## Drosophila melanogaster CG9645, Peptidase S1 domain-containing protein

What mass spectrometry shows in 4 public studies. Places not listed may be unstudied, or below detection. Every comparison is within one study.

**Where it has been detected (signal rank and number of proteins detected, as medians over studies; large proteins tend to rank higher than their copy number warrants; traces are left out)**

• head | no. 3200 of 5800 (2 studies, 2900 to 3400)

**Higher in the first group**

• salm knockdown vs wild type [indirect flight muscles of adult Drosophila melanogaster]: 3.2x (n=2)
• Lsp2 knockdown vs control [Drosophila melanogaster prepupae]: quantified only in prepupa Lsp2 KD (n=6)